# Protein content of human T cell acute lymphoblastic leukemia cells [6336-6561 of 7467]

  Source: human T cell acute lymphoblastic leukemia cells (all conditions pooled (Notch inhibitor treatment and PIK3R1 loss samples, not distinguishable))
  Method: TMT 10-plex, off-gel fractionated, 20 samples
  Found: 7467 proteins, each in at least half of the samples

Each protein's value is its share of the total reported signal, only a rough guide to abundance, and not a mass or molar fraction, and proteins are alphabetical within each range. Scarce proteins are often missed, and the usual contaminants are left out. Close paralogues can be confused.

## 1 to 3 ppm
  Tudor domain-containing protein (A0A0J9YYD9)
  ADGRA3
  AGFG2
  AHI1
  AKT1S1
  ALG6
  ALKBH4
  APBB2
  APLF
  ARHGAP32
  ARID3B
  ARMCX3
  ASPSCR1
  ATF4
  ATG14
  ATP11B
  ATP6V0C
  ATP7B
  AXIN1
  BPGM
  CARMIL1
  CCDC28B
  CCDC71
  CCNT2
  CDK11A
  CDK18
  CDK8
  CENATAC
  CENPJ
  CENPO
  CEP68
  CHRAC1
  COL5A1
  CRYL1
  CSNK1G3
  CTC1
  CXCR4
  CYLD
  DAB2
  DCUN1D3
  DDX28
  DENND5B
  DEPDC5
  DHRS1
  DNAJC30
  DNM1
  DOCK11
  (Bos taurus) 47 kDa protein (ENSEMBL:ENSBTAP00000024462)
  ENTPD4
  ESRRA
  ETFRF1
  EVI5L
  FAM98C
  FAN1
  FANCB
  FAT1
  FBXO4
  FBXW4
  FOXJ2
  GATA2
  GBA2
  GGNBP2
  GLIPR2
  GPAM
  GPAT3
  GRB10
  GRK6
  GTPBP2
  HABP4
  HELQ
  HIVEP1
  HPS3
  IMP3
  IPMK
  IRF1
  ISL2
  ITM2C
  KANK4
  KIAA0100
  KIAA1958
  KLF10
  KLHL8
  LIPE
  LMTK2
  LPIN1
  LRP6
  LRRC45
  MAPDA
  MARCH7
  MCL1
  MCTS2
  MICAL2
  MID1IP1
  MLYCD
  MNX1
  MRNIP
  MRS2
  MTMR4
  MTMR9
  MYCN
  NAAA
  NDUFB4
  NFYA
  NIBAN2
  NLRX1
  NPHP1
  ORAOV1
  PCGF6
  PER1
  PEX6
  PHAF1
  PHF12
  PKIA
  PLEKHA1
  PLEKHA7
  PLK1S1
  PLK4
  POLR3G
  PPCDC
  PPM1D
  PPM1L
  PTDSS2
  PTTG1
  PUS10
  PYGO2
  RAB11FIP2
  RAD9A
  RASAL1
  RASSF4
  RBFOX2
  RFLNB
  RFX3
  RHOF
  RLIM
  RNF126
  RNF130
  RNF216
  RRN3
  RXYLT1
  SAV1
  SCNM1
  SEMA4B
  SENP2
  SENP6
  SGPP1
  SH2B1
  SLC17A5
  SLC25A16
  SLC25A29
  SMAD1
  SMG9
  SNRPE
  SOGA3
  SPATA33
  SPICE1
  SPRYD3
  SS18L1
  ST3GAL1
  STK11
  STN1
  TAF4B
  TATDN2
  TEFM
  TESK2
  TET3
  TIGD2
  TIMM17A
  TMEM135
  TMEM181
  TMEM231
  TMLHE
  TNKS
  TOM1L2
  TOPORS
  TRAT1
  TRIM22
  TSPYL1
  TYSND1
  UHMK1
  USP20
  USP33
  VANGL1
  YPEL5
  ZBED6
  ZBTB1
  ZBTB39
  ZC2HC1A
  ZCCHC4
  ZDHHC18
  ZHX1
  ZHX2
  ZNF250
  ZNF277
  ZNF282
  ZNF286A
  ZNF319
  ZNF354A
  ZNF367
  ZNF398
  ZNF496
  ZNF548
  ZNF562
  ZNF569
  ZNF573
  ZNF736
  ZNF738
  ZSCAN2
  ZSWIM9
  ZXDB

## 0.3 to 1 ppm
  ATP8A1
  C2orf16
  DVL3
  FAM200C
  GEN1
  GFOD1
  GPBP1
  OTX1
  PANK3
  POLR2M
  PPP1R15B
  RFESD
  SIK2
  SSH1
  TMCO6
  TRERF1
  ZNF823